Title: TG 18:2_18:3_18:3

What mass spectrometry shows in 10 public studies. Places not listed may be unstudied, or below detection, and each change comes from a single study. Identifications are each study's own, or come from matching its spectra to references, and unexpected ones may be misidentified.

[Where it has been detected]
* blood plasma (Mus musculus): 2 studies
* aerial parts (Arabidopsis thaliana): 1 study
* shoot (Arabidopsis thaliana): 1 study
* dried blood spots (Homo sapiens): 1 study
* blood serum (Homo sapiens): 1 study
* blood plasma (Homo sapiens): 1 study
* stool (Homo sapiens): 1 study
* blood (Homo sapiens): 1 study
* testis (Mus musculus): 1 study
* liver (Mus musculus): 1 study
* inguinal adipose tissue (Mus musculus): 1 study
* perigonadal adipose tissue (Mus musculus): 1 study
* aerial parts (Oryza sativa): 1 study
* fruit (Solanum lycopersicum): 1 study
* aerial parts (Solanum melongena): 1 study

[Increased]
* maternal LPS (12 h) vs vehicle — liver of female fetuses of C57BL/6JRj mice at gestation day 17 — 1.5-fold (n=8)
* heat stress (38 °C, 1 day) vs control (22 °C) — upper-ground parts of 17-day-old Arabidopsis thaliana Col-0 plants grown on agar plates — 8.1-fold (n=3)

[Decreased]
* lauric acid-rich diet vs normal chow, both with vehicle — plasma of female mice with experimental autoimmune encephalomyelitis — 150-fold (n=9)